# DECR1, 2,4-dienoyl-CoA reductase 1 in Canis lupus

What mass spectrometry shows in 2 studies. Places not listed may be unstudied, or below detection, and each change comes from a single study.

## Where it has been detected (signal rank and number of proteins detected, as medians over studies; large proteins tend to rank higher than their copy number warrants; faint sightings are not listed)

- MDCK cells (Canis lupus familiaris with Influenza A virus) | rank 660 of 1300 (1 study)
- SI-6 cells (Canis lupus familiaris with Influenza A virus) | rank 680 of 1300 (1 study)
- endothelial colony-forming cells | rank 2800 of 7200 (1 study)